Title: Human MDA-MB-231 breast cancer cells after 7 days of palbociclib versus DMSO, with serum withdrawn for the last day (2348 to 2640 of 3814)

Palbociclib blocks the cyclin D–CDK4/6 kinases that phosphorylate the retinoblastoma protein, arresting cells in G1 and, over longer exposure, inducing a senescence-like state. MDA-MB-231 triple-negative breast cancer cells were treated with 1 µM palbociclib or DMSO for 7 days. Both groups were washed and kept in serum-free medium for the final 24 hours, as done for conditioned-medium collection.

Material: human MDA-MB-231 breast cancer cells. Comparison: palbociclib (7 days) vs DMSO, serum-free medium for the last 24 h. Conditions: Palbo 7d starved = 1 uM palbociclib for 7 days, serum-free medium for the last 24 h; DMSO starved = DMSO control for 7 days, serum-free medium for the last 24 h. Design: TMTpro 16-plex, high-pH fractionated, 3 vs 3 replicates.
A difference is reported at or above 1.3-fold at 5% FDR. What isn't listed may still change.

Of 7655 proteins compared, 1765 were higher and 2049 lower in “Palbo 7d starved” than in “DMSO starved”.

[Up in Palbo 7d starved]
symbol,protein_name,factor,replicates_agreeing,q
LMBRD1,Lysosomal cobalamin transport escort protein LMBD1,1.4×,3/3,5e-05
ANKRD1,Ankyrin repeat domain-containing protein 1,1.4×,3/3,0.001
NT5DC3,5'-nucleotidase domain-containing protein 3,1.4×,3/3,3e-06
GMIP,GEM-interacting protein,1.4×,3/3,3e-06
NDUFS6,"NADH dehydrogenase [ubiquinone] iron-sulfur protein 6, mitochondrial",1.4×,3/3,3e-06
COPG1,Coatomer subunit gamma-1,1.4×,3/3,4e-06
CLPB,Mitochondrial disaggregase,1.4×,3/3,3e-06
CORO2B,Coronin-2B,1.4×,3/3,3e-05
RMDN1,Regulator of microtubule dynamics protein 1,1.4×,3/3,3e-06
PICALM,Phosphatidylinositol-binding clathrin assembly protein,1.4×,3/3,3e-06
GCAT,"2-amino-3-ketobutyrate coenzyme A ligase, mitochondrial",1.4×,3/3,0.0001
PITPNM1,Membrane-associated phosphatidylinositol transfer protein 1,1.4×,3/3,6e-06
TSPAN4,Tetraspanin-4,1.4×,3/3,1e-05
PDCD4,Programmed cell death protein 4,1.4×,3/3,2e-05
FAM98A,Protein FAM98A,1.4×,3/3,3e-06
PDLIM4,PDZ and LIM domain protein 4,1.4×,3/3,3e-06
GMFB,Glia maturation factor beta,1.4×,3/3,1e-05
SLC30A1,Proton-coupled zinc antiporter SLC30A1,1.4×,3/3,2e-05
PFKFB4,"6-phosphofructo-2-kinase/fructose-2,6-bisphosphatase 4",1.4×,3/3,7e-05
CD99L2,CD99 antigen-like protein 2,1.4×,3/3,4e-06
ME2,"NAD-dependent malic enzyme, mitochondrial",1.4×,3/3,3e-06
TPST1,Protein-tyrosine sulfotransferase 1,1.4×,3/3,5e-05
RPN1,Dolichyl-diphosphooligosaccharide--protein glycosyltransferase subunit 1,1.4×,3/3,3e-06
ENTPD5,Nucleoside diphosphate phosphatase ENTPD5,1.4×,3/3,2e-05
SEMA3C,Semaphorin-3C,1.4×,3/3,0.0009
DBN1,Drebrin,1.4×,3/3,3e-06
NDUFS2,"NADH dehydrogenase [ubiquinone] iron-sulfur protein 2, mitochondrial",1.4×,3/3,3e-06
STBD1,Starch-binding domain-containing protein 1,1.4×,3/3,3e-06
OXR1,Oxidation resistance protein 1,1.4×,3/3,3e-06
CANX,Calnexin,1.4×,3/3,2e-05
ITPR2,"Inositol 1,4,5-trisphosphate-gated calcium channel ITPR2",1.4×,3/3,3e-06
CPT1A,"Carnitine O-palmitoyltransferase 1, liver isoform",1.4×,3/3,3e-06
RNASEL,2-5A-dependent ribonuclease,1.4×,3/3,3e-06
GNAS,Guanine nucleotide-binding protein G(s) subunit alpha isoforms XLas,1.4×,3/3,3e-06
MAP1S,Microtubule-associated protein 1S,1.4×,3/3,3e-06
FYCO1,FYVE and coiled-coil domain-containing protein 1,1.4×,3/3,3e-06
SLC4A11,Solute carrier family 4 member 11,1.4×,3/3,0.0008
HERC4,Probable E3 ubiquitin-protein ligase HERC4,1.4×,3/3,3e-06
FLOT2,Flotillin-2,1.4×,3/3,3e-06
HSPG2,Basement membrane-specific heparan sulfate proteoglycan core protein,1.4×,3/3,4e-05
MAPT,Microtubule-associated protein tau,1.4×,3/3,7e-05
OCIAD2,OCIA domain-containing protein 2,1.4×,3/3,3e-06
TNC,Tenascin,1.4×,3/3,0.0004
BCL2L1,Bcl-2-like protein 1,1.4×,3/3,3e-06
LMF2,Lipase maturation factor 2,1.4×,3/3,3e-06
DAD1,Dolichyl-diphosphooligosaccharide--protein glycosyltransferase subunit DAD1,1.4×,3/3,7e-06
AGRN,Agrin,1.4×,3/3,3e-06
FLNC,Filamin-C,1.4×,3/3,5e-06
NDUFV2,"NADH dehydrogenase [ubiquinone] flavoprotein 2, mitochondrial",1.4×,3/3,4e-06
USP30,Ubiquitin carboxyl-terminal hydrolase 30,1.4×,3/3,5e-05
MYO6,Unconventional myosin-VI,1.4×,3/3,3e-06
GBP4,Guanylate-binding protein 4,1.4×,3/3,2e-05
RUFY3,Protein RUFY3,1.4×,3/3,3e-06
KCNAB2,Voltage-gated potassium channel subunit beta-2,1.4×,3/3,3e-06
GPAT4,Glycerol-3-phosphate acyltransferase 4,1.4×,3/3,3e-06
ATAD1,Outer mitochondrial transmembrane helix translocase,1.4×,3/3,3e-06
RP2,Protein XRP2,1.4×,3/3,3e-06
ABCC1,Multidrug resistance-associated protein 1,1.4×,3/3,3e-06
EVI5L,EVI5-like protein,1.4×,3/3,3e-06
PRKAR2A,cAMP-dependent protein kinase type II-alpha regulatory subunit,1.4×,3/3,3e-06
DSTN,Destrin,1.4×,3/3,0.001
GYG1,Glycogenin-1,1.4×,3/3,3e-06
CLTC,Clathrin heavy chain 1,1.4×,3/3,0.0002
SEL1L,Protein sel-1 homolog 1,1.4×,3/3,3e-06
EOGT,EGF domain-specific O-linked N-acetylglucosamine transferase,1.4×,3/3,5e-06
COPB2,Coatomer subunit beta',1.4×,3/3,5e-05
ARHGEF17,Rho guanine nucleotide exchange factor 17,1.4×,3/3,4e-06
GAN,Gigaxonin,1.4×,3/3,4e-06
PYCARD,Apoptosis-associated speck-like protein containing a CARD,1.4×,3/3,4e-06
LPCAT1,Lysophosphatidylcholine acyltransferase 1,1.4×,3/3,4e-06
MOCS1,Molybdenum cofactor biosynthesis protein 1,1.4×,3/3,0.0001
PITRM1,"Presequence protease, mitochondrial",1.4×,3/3,4e-06
ACTR1A,Alpha-centractin,1.4×,3/3,3e-06
DDAH1,"N(G),N(G)-dimethylarginine dimethylaminohydrolase 1",1.4×,3/3,3e-06
COX5A,"Cytochrome c oxidase subunit 5A, mitochondrial",1.4×,3/3,3e-06
LAMA3,Laminin subunit alpha-3,1.4×,3/3,3e-05
ACTR2,Actin-related protein 2,1.4×,3/3,3e-06
TTC38,Tetratricopeptide repeat protein 38,1.4×,3/3,4e-06
FKBP1A,Peptidyl-prolyl cis-trans isomerase FKBP1A,1.4×,3/3,0.0001
GBP2,Guanylate-binding protein 2,1.4×,3/3,4e-05
PNPLA4,Patatin-like phospholipase domain-containing protein 4,1.4×,3/3,0.0002
GSTP1,Glutathione S-transferase P,1.4×,3/3,3e-06
SCCPDH,Saccharopine dehydrogenase-like oxidoreductase,1.4×,3/3,3e-06
PALM2AKAP2,PALM2-AKAP2 fusion protein,1.4×,3/3,4e-06
YIPF5,Protein YIPF5,1.4×,3/3,4e-06
AFG3L2,Mitochondrial inner membrane m-AAA protease component AFG3L2,1.4×,3/3,3e-06
DVL3,Segment polarity protein dishevelled homolog DVL-3,1.4×,3/3,7e-05
PDPK1,3-phosphoinositide-dependent protein kinase 1,1.4×,3/3,4e-06
ITPR1,"Inositol 1,4,5-trisphosphate-gated calcium channel ITPR1",1.4×,3/3,3e-05
CRTAP,Cartilage-associated protein,1.4×,3/3,4e-06
SELENBP1,Methanethiol oxidase,1.4×,3/3,9e-06
NDUFB5,"NADH dehydrogenase [ubiquinone] 1 beta subcomplex subunit 5, mitochondrial",1.4×,3/3,3e-06
DENND10,DENN domain-containing protein 10,1.4×,3/3,3e-06
ZYX,Zyxin,1.4×,3/3,4e-06
PKD2,Polycystin-2,1.4×,3/3,4e-06
PAG1,Phosphoprotein associated with glycosphingolipid-enriched microdomains 1,1.4×,3/3,6e-06
DCTD,Deoxycytidylate deaminase,1.4×,3/3,4e-06
PRDX3,"Thioredoxin-dependent peroxide reductase, mitochondrial",1.4×,3/3,0.001
SAV1,Protein salvador homolog 1,1.4×,3/3,0.0001
RBMS2,"RNA-binding motif, single-stranded-interacting protein 2",1.4×,3/3,4e-06
NIT2,Omega-amidase NIT2,1.4×,3/3,0.001
AGL,Glycogen debranching enzyme,1.4×,3/3,4e-06
CNP,"2',3'-cyclic-nucleotide 3'-phosphodiesterase",1.4×,3/3,4e-06
LGALS8,Galectin-8,1.4×,3/3,1e-05
CLIC4,Chloride intracellular channel protein 4,1.4×,3/3,5e-06
PRDX4,Peroxiredoxin-4,1.4×,3/3,4e-06
COPA,Coatomer subunit alpha,1.4×,3/3,4e-06
NDUFS3,"NADH dehydrogenase [ubiquinone] iron-sulfur protein 3, mitochondrial",1.4×,3/3,4e-06
RMND1,Required for meiotic nuclear division protein 1 homolog,1.4×,3/3,0.001
STK11IP,Serine/threonine-protein kinase 11-interacting protein,1.4×,3/3,4e-06
PRKCE,Protein kinase C epsilon type,1.4×,3/3,4e-06
CORO7,Coronin-7,1.4×,3/3,4e-06
TXNRD2,"Thioredoxin reductase 2, mitochondrial",1.4×,3/3,6e-05
ITFG1,T-cell immunomodulatory protein,1.4×,3/3,0.0001
ASPH,Aspartyl/asparaginyl beta-hydroxylase,1.4×,3/3,4e-06
ENAM,Enamelin,1.4×,3/3,1e-05
TRAF1,TNF receptor-associated factor 1,1.4×,3/3,3e-05
VPS33A,Vacuolar protein sorting-associated protein 33A,1.4×,3/3,3e-06
HEBP2,Heme-binding protein 2,1.4×,3/3,3e-06
STEAP3,Metalloreductase STEAP3,1.4×,3/3,2e-05
TMEM192,Transmembrane protein 192,1.4×,3/3,4e-06
GPX8,Probable glutathione peroxidase 8,1.4×,3/3,4e-06
HSPB1,Heat shock protein beta-1,1.4×,3/3,6e-06
MT-ND2,NADH-ubiquinone oxidoreductase chain 2,1.4×,3/3,0.0002
ACAP2,"Arf-GAP with coiled-coil, ANK repeat and PH domain-containing protein 2",1.4×,3/3,4e-06
STX11,Syntaxin-11,1.4×,3/3,0.03
MINK1,Misshapen-like kinase 1,1.4×,3/3,4e-06
TPBG,Trophoblast glycoprotein,1.4×,3/3,4e-06
TMED7,Transmembrane emp24 domain-containing protein 7,1.4×,3/3,4e-06
FN3KRP,Ketosamine-3-kinase,1.4×,3/3,4e-06
BRAP,BRCA1-associated protein,1.4×,3/3,4e-06
FAM3C,Protein FAM3C,1.4×,3/3,4e-06
LMCD1,LIM and cysteine-rich domains protein 1,1.4×,3/3,4e-06
SLC35E1,Solute carrier family 35 member E1,1.4×,3/3,4e-06
IL18,Interleukin-18,1.4×,3/3,8e-05
PLCD3,"1-phosphatidylinositol 4,5-bisphosphate phosphodiesterase delta-3",1.4×,3/3,4e-06
AKT1,RAC-alpha serine/threonine-protein kinase,1.4×,3/3,4e-06
OTULINL,Inactive ubiquitin thioesterase OTULINL,1.4×,3/3,6e-06
HINT3,Adenosine 5'-monophosphoramidase HINT3,1.4×,3/3,4e-06
AGTPBP1,Cytosolic carboxypeptidase 1,1.4×,3/3,4e-06
UBTD1,Ubiquitin domain-containing protein 1,1.4×,3/3,4e-06
CHMP1B,Charged multivesicular body protein 1b,1.4×,3/3,2e-05
GPC1,Glypican-1,1.4×,3/3,2e-05
MRPS33,Small ribosomal subunit protein mS33,1.4×,3/3,5e-06
CNPY4,Protein canopy homolog 4,1.4×,3/3,8e-06
APBB2,Amyloid beta precursor protein binding family B member 2,1.4×,3/3,5e-06
TCAF2,TRPM8 channel-associated factor 2,1.4×,3/3,5e-06

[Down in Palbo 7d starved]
gene,description,factor,replicates_agreeing,q
PRKAR2B,cAMP-dependent protein kinase type II-beta regulatory subunit,1.6×,3/3,0.0003
GTF3C5,General transcription factor 3C polypeptide 5,1.6×,3/3,6e-07
MED22,Mediator of RNA polymerase II transcription subunit 22,1.6×,3/3,4e-06
SPDL1,Protein Spindly,1.6×,3/3,7e-07
CPSF2,Cleavage and polyadenylation specificity factor subunit 2,1.6×,3/3,7e-07
MAU2,MAU2 chromatid cohesion factor homolog,1.6×,3/3,7e-07
IMP3,U3 small nucleolar ribonucleoprotein protein IMP3,1.6×,3/3,6e-07
ZNF532,Zinc finger protein 532,1.6×,3/3,4e-05
SUV39H2,Histone-lysine N-methyltransferase SUV39H2,1.6×,3/3,8e-07
TSEN2,tRNA-splicing endonuclease subunit Sen2,1.6×,3/3,8e-07
ZNF609,Zinc finger protein 609,1.6×,3/3,8e-07
CIRBP,Cold-inducible RNA-binding protein,1.6×,3/3,8e-07
JUN,Transcription factor Jun,1.6×,3/3,6e-05
PRPF8,Pre-mRNA-processing-splicing factor 8,1.6×,3/3,8e-07
CDC25C,M-phase inducer phosphatase 3,1.6×,3/3,8e-07
RAE1,mRNA export factor RAE1,1.6×,3/3,8e-07
RPRD2,Regulation of nuclear pre-mRNA domain-containing protein 2,1.6×,3/3,7e-07
RPA3,Replication protein A 14 kDa subunit,1.6×,3/3,8e-07
DNAJC7,DnaJ homolog subfamily C member 7,1.6×,3/3,1e-06
ABCF1,ATP-binding cassette sub-family F member 1,1.6×,3/3,2e-06
NCBP3,Nuclear cap-binding protein subunit 3,1.6×,3/3,9e-07
RBBP6,E3 ubiquitin-protein ligase RBBP6,1.6×,3/3,7e-07
C1orf52,UPF0690 protein C1orf52,1.6×,3/3,7e-07
CD2BP2,CD2 antigen cytoplasmic tail-binding protein 2,1.6×,3/3,8e-07
CWF19L1,CWF19-like protein 1,1.6×,3/3,7e-07
TLK2,Serine/threonine-protein kinase tousled-like 2,1.6×,3/3,8e-07
SRP9,Signal recognition particle 9 kDa protein,1.6×,3/3,0.002
DHX15,ATP-dependent RNA helicase DHX15,1.6×,3/3,1e-06
DTWD1,tRNA-uridine aminocarboxypropyltransferase 1,1.6×,3/3,2e-06
SUGP1,SURP and G-patch domain-containing protein 1,1.6×,3/3,8e-07
RPUSD2,Pseudouridylate synthase RPUSD2,1.6×,3/3,8e-07
PHF5A,PHD finger-like domain-containing protein 5A,1.6×,3/3,0.0002
NPM3,Nucleoplasmin-3,1.6×,3/3,8e-07
RANBP3,Ran-binding protein 3,1.6×,3/3,8e-07
NLE1,Notchless protein homolog 1,1.6×,3/3,8e-07
WDR62,WD repeat-containing protein 62,1.6×,3/3,7e-07
RBM19,Probable RNA-binding protein 19,1.6×,3/3,8e-07
USP48,Ubiquitin carboxyl-terminal hydrolase 48,1.6×,3/3,7e-07
GTF2I,General transcription factor II-I,1.6×,3/3,7e-07
SS18,Protein SSXT,1.6×,3/3,2e-06
ZNF433,Zinc finger protein 433,1.6×,3/3,2e-05
ISOC1,Isochorismatase domain-containing protein 1,1.6×,3/3,8e-07
WRAP73,WD repeat-containing protein WRAP73,1.6×,3/3,4e-06
RBM12B,RNA-binding protein 12B,1.6×,3/3,8e-07
CSTF2,Cleavage stimulation factor subunit 2,1.6×,3/3,2e-06
WDR70,WD repeat-containing protein 70,1.6×,3/3,7e-07
ARHGEF3,Rho guanine nucleotide exchange factor 3,1.6×,3/3,7e-05
MTA3,Metastasis-associated protein MTA3,1.6×,3/3,1e-06
ARL6IP4,ADP-ribosylation factor-like protein 6-interacting protein 4,1.6×,3/3,9e-07
TEDC1,Tubulin epsilon and delta complex protein 1,1.6×,3/3,0.0001
TCERG1,Transcription elongation regulator 1,1.6×,3/3,2e-05
RBM14,RNA-binding protein 14,1.6×,3/3,8e-06
ACTR6,Actin-related protein 6,1.6×,3/3,4e-06
EP400,E1A-binding protein p400,1.6×,3/3,9e-07
TSPYL5,Testis-specific Y-encoded-like protein 5,1.6×,3/3,3e-06
PLS1,Plastin-1,1.6×,3/3,7e-07
SCML2,Sex comb on midleg-like protein 2,1.6×,3/3,1e-06
GRSF1,G-rich sequence factor 1,1.6×,3/3,4e-06
MNAT1,CDK-activating kinase assembly factor MAT1,1.6×,3/3,9e-07
HNRNPA0,Heterogeneous nuclear ribonucleoprotein A0,1.6×,3/3,4e-05
POLR2H,"DNA-directed RNA polymerases I, II, and III subunit RPABC3",1.6×,3/3,9e-07
DYNC2I2,Cytoplasmic dynein 2 intermediate chain 2,1.6×,3/3,8e-07
SUPT6H,Transcription elongation factor SPT6,1.6×,3/3,9e-07
DPF1,Zinc finger protein neuro-d4,1.6×,3/3,4e-05
IFI16,Gamma-interferon-inducible protein 16,1.6×,3/3,2e-06
MTHFD2,"Bifunctional methylenetetrahydrofolate dehydrogenase/cyclohydrolase, mitochondrial",1.6×,3/3,9e-07
SHQ1,Protein SHQ1 homolog,1.6×,3/3,0.0002
TCAF1,TRPM8 channel-associated factor 1,1.6×,3/3,1e-06
AKAP8,A-kinase anchor protein 8,1.6×,3/3,7e-07
SENP7,Sentrin-specific protease 7,1.6×,3/3,2e-06
CDK12,Cyclin-dependent kinase 12,1.5×,3/3,9e-07
NIFK,MKI67 FHA domain-interacting nucleolar phosphoprotein,1.5×,3/3,8e-07
MED9,Mediator of RNA polymerase II transcription subunit 9,1.5×,3/3,2e-06
GAS2L3,GAS2-like protein 3,1.5×,3/3,2e-05
ERH,Enhancer of rudimentary homolog,1.5×,3/3,9e-07
RBM25,RNA-binding protein 25,1.5×,3/3,9e-07
UPF3B,Regulator of nonsense transcripts 3B,1.5×,3/3,9e-07
SMAP,Small acidic protein,1.5×,3/3,0.02
EDF1,Endothelial differentiation-related factor 1,1.5×,3/3,8e-06
NKAP,NF-kappa-B-activating protein,1.5×,3/3,1e-06
HNRNPM,Heterogeneous nuclear ribonucleoprotein M,1.5×,3/3,6e-06
NUDT21,Cleavage and polyadenylation specificity factor subunit 5,1.5×,3/3,0.0003
ZNF284,Zinc finger protein 284,1.5×,3/3,5e-06
SIN3A,Paired amphipathic helix protein Sin3a,1.5×,3/3,9e-07
WRN,Bifunctional 3'-5' exonuclease/ATP-dependent helicase WRN,1.5×,3/3,6e-06
CASC3,Protein CASC3,1.5×,3/3,1e-06
PPP1R10,Serine/threonine-protein phosphatase 1 regulatory subunit 10,1.5×,3/3,8e-07
HNRNPK,Heterogeneous nuclear ribonucleoprotein K,1.5×,3/3,9e-05
UCK1,Uridine-cytidine kinase 1,1.5×,3/3,4e-05
DAXX,Death domain-associated protein 6,1.5×,3/3,1e-06
CFDP1,Craniofacial development protein 1,1.5×,3/3,3e-05
UTP25,U3 small nucleolar RNA-associated protein 25 homolog,1.5×,3/3,1e-06
RSF1,Remodeling and spacing factor 1,1.5×,3/3,9e-07
ARID1A,AT-rich interactive domain-containing protein 1A,1.5×,3/3,8e-07
DSN1,Kinetochore-associated protein DSN1 homolog,1.5×,3/3,1e-06
NGRN,Neugrin,1.5×,3/3,2e-06
CACTIN,Splicing factor Cactin,1.5×,3/3,9e-07
THRAP3,Thyroid hormone receptor-associated protein 3,1.5×,3/3,1e-06
PRPF31,U4/U6 small nuclear ribonucleoprotein Prp31,1.5×,3/3,1e-06
CEP350,Centrosome-associated protein 350,1.5×,3/3,1e-06
MSL1,Male-specific lethal 1 homolog,1.5×,3/3,2e-05
TEDC2,Tubulin epsilon and delta complex protein 2,1.5×,3/3,2e-05
GPSM2,G-protein-signaling modulator 2,1.5×,3/3,0.0004
SNRPF,Small nuclear ribonucleoprotein F,1.5×,3/3,1e-06
CLMN,Calmin,1.5×,3/3,1e-05
KDM3A,Lysine-specific demethylase 3A,1.5×,3/3,1e-06
NKRF,NF-kappa-B-repressing factor,1.5×,3/3,9e-07
HNRNPF,Heterogeneous nuclear ribonucleoprotein F,1.5×,3/3,0.01
MOCS2,Molybdopterin synthase catalytic subunit,1.5×,3/3,1e-06
RNPS1,RNA-binding protein with serine-rich domain 1,1.5×,3/3,1e-06
CDK11A,Cyclin-dependent kinase 11A,1.5×,3/3,2e-05
TRUB1,Pseudouridylate synthase TRUB1,1.5×,3/3,1e-06
BTAF1,TATA-binding protein-associated factor 172,1.5×,3/3,1e-06
TXLNA,Alpha-taxilin,1.5×,3/3,2e-06
MED4,Mediator of RNA polymerase II transcription subunit 4,1.5×,3/3,1e-06
NCOR2,Nuclear receptor corepressor 2,1.5×,3/3,9e-07
FOXK2,Forkhead box protein K2,1.5×,3/3,1e-06
SREK1,Splicing regulatory glutamine/lysine-rich protein 1,1.5×,3/3,1e-06
LRWD1,Leucine-rich repeat and WD repeat-containing protein 1,1.5×,3/3,1e-06
NUP43,Nucleoporin Nup43,1.5×,3/3,9e-07
SMARCC2,SWI/SNF complex subunit SMARCC2,1.5×,3/3,9e-07
PRPF38A,Pre-mRNA-splicing factor 38A,1.5×,3/3,2e-06
BOD1L1,Biorientation of chromosomes in cell division protein 1-like 1,1.5×,3/3,1e-06
TEAD3,Transcriptional enhancer factor TEF-5,1.5×,3/3,0.0005
SAFB2,Scaffold attachment factor B2,1.5×,3/3,0.0001
HSPA6,Heat shock 70 kDa protein 6,1.5×,3/3,2e-05
RBM26,RNA-binding protein 26,1.5×,3/3,1e-06
ZNF207,BUB3-interacting and GLEBS motif-containing protein ZNF207,1.5×,3/3,9e-07
SORBS1,Sorbin and SH3 domain-containing protein 1,1.5×,3/3,1e-06
ZNF33B,Zinc finger protein 33B,1.5×,3/3,4e-05
POLR2C,DNA-directed RNA polymerase II subunit RPB3,1.5×,3/3,1e-06
DNAJA1,DnaJ homolog subfamily A member 1,1.5×,3/3,2e-06
CKS2,Cyclin-dependent kinases regulatory subunit 2,1.5×,3/3,0.0005
KBTBD4,Kelch repeat and BTB domain-containing protein 4,1.5×,3/3,1e-06
DROSHA,Ribonuclease 3,1.5×,3/3,1e-05
SYMPK,Symplekin,1.5×,3/3,1e-06
TCF20,Transcription factor 20,1.5×,3/3,1e-06
UBN2,Ubinuclein-2,1.5×,3/3,2e-05
EHMT1,Histone-lysine N-methyltransferase EHMT1,1.5×,3/3,1e-06
SOX13,Transcription factor SOX-13,1.5×,3/3,8e-07
SAP18,Histone deacetylase complex subunit SAP18,1.5×,3/3,9e-07
MELK,Maternal embryonic leucine zipper kinase,1.5×,3/3,1e-06
DDX56,Probable ATP-dependent RNA helicase DDX56,1.5×,3/3,2e-06
LRRC42,Leucine-rich repeat-containing protein 42,1.5×,3/3,1e-06
SNRPA1,U2 small nuclear ribonucleoprotein A',1.5×,3/3,9e-07
YTHDC1,YTH domain-containing protein 1,1.5×,3/3,1e-06